Title: Mus musculus DNA polymerase eta (Polh)

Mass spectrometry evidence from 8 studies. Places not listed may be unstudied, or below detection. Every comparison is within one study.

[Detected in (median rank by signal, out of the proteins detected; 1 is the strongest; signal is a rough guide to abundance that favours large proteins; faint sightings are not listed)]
  J774A.1 cells (Mus musculus with Mycobacterium smegmatis) | rank 270 of 430 (1 study)
  J774A.1 cells | rank 270 of 430 (1 study)
  IMG microglial cells | rank 4000 of 8300 (1 study)

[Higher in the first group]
  anti-CD40 + IL-4 (40 h) vs naive [B cells purified from lymph nodes of adult C57BL/6 mice]: quantified only in CD40 + IL-4 (n=3)
  anti-IgM + anti-CD40 (40 h) vs naive [B cells purified from lymph nodes of adult C57BL/6 mice]: quantified only in IgM + CD40 (n=3)
  anti-IgM + anti-CD40 + IL-4 (40 h) vs naive [B cells purified from lymph nodes of adult C57BL/6 mice]: quantified only in IgM + CD40 + IL-4 (n=3)
  anti-IgM + IL-4 (40 h) vs naive [B cells purified from lymph nodes of adult C57BL/6 mice]: quantified only in IgM + IL-4 (n=3)
  GATA-2 -77 enhancer mutant vs wild type [FACS-sorted blood progenitor cells from mice]: 1.7-fold (n=3)
  zygotene vs leptotene spermatocytes [sorted male germ cells from mouse testis]: 2.4-fold (n=3)

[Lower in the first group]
  CD3/CD28 activation for 24 h vs non-stimulated, empty vector [primary CD4+ T cells from mice transduced with an empty vector]: 1.5-fold (n=4)

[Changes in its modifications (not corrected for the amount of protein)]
  S659 phosphorylation (Q9JJN0): ruxolitinib and EPO vs EPO alone, wild-type JAK2 [mouse Ba/F3 pro-B cells expressing JAK2]: 1.9-fold lower (n=4)
  S659 phosphorylation (Q9JJN0): quizartinib (24 h) vs untreated [mouse Ba/F3 cells expressing FLT3-ITD with the insertion in the juxtamembrane domain]: 1.8-fold lower (n=4)